**yhbO, Protein/nucleic acid deglycase 2, Escherichia coli [P45470]**

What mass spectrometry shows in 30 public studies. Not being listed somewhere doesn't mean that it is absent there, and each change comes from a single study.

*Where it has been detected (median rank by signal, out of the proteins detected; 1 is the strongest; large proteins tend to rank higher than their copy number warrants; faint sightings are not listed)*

cultured cells (Escherichia coli with Escherichia phage hildybeyeler) [no. 520 of 2400 (1 study)]
biofilm [no. 560 of 2100 (2 studies, 470 to 640)]
cultured cells [no. 610 of 1900 (25 studies, middle half 480 to 960)]

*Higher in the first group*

Escherichia coli K12 cells recovered from titanium discs after 24 h | nanopillar surface NW-850-5 vs smooth titanium control surface | 1.7x (n=3)
Escherichia coli K-12 DH5α cells grown in M9LB medium | early stationary phase vs exponential phase | 1.6x (n=3)
Escherichia coli K-12 MG1655 cells grown in Gutnick minimal medium and nitrogen-starved for 24 h | sdsR deletion vs wild type | 1.3x (n=3)
Escherichia coli BW25113 cells grown anaerobically in LB with nitrate | 2,2'-dipyridyl (iron chelation) vs no chelator, in tusA deletion | quantified only in ΔtusA + dipyridyl (n=3)
Escherichia coli BW25113 cells grown in M9 minimal medium | argR deletion vs wild type, both in glucose plus casamino acids | 1.9x (n=3)
Escherichia coli cells grown in M9 minimal medium | strain LY177 vs strain BW25113, both in glucose | 1.9x (n=3)
Escherichia coli BW25113 cells grown in Mueller Hinton broth, exponential phase | tolC ybjP double deletion vs wild type, exponential phase | quantified only in ΔtolC ΔybjP exponential (n=3)

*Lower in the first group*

Escherichia coli K-12 cells growing in LB | 90 min outgrowth vs stationary phase (0 min) | 5.1x (n=2)
Escherichia coli K-12 MG1655 cells grown in Gutnick minimal medium and nitrogen-starved for 24 h | hfq deletion vs wild type | 5.2x (n=3)
Escherichia coli K-12 MG1655 cultures | 5x rnpA49 amplification vs rnpA49 parent, both at 40 C | 1.6x (n=2)
Escherichia coli BW25113 cells grown anaerobically in LB with nitrate | tusA deletion vs wild type | quantified only in wild type (n=3)
Escherichia coli BW25113 cells grown anaerobically in LB with nitrate | mnmA deletion vs wild type | quantified only in wild type (n=3)
engineered formatotrophic Escherichia coli K4 strains carrying the mevalonate pathway plasmid | evolved K4Me1 vs K4e parental strain, during mevalonate production | 1.8x (n=4)
engineered formatotrophic Escherichia coli K4 strains carrying the mevalonate pathway plasmid | evolved K4Me2 vs K4e parental strain, during mevalonate production | 5x (n=4)
engineered formatotrophic Escherichia coli K4 strains | evolved K4Me2 vs K4e parental strain | 2.1x (n=3)
Escherichia coli cells grown in M9 minimal medium | glucose plus casamino acids vs glucose only, strain LY177 | 2.4x (n=3)
engineered E. coli strain MX203 cultures | 0.5 mM IPTG vs no IPTG, phaB plasmid | 1.9x (n=3)

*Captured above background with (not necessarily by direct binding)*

pull-downs from Escherichia coli MG1655 lysate with immobilized DXPS-ABP 1 adducts | DXPS-ABP 1 adduct pull-down vs biotin control | 4.4x (n=3, technical repeats)